# A0A287TAF4, Histone H4 in Hordeum vulgare

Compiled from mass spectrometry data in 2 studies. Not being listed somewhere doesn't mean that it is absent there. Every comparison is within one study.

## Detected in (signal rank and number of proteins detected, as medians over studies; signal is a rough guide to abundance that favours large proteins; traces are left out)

- shoot; #5 of 1800 (1 study)
- root; #12 of 1900 (1 study)

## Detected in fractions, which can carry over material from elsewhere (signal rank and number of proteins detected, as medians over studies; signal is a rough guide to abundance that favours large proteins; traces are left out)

- root tip, chromosomes; #37 of 3400 (1 study)
- root tip, chromosome-depleted fraction; #450 of 4200 (1 study)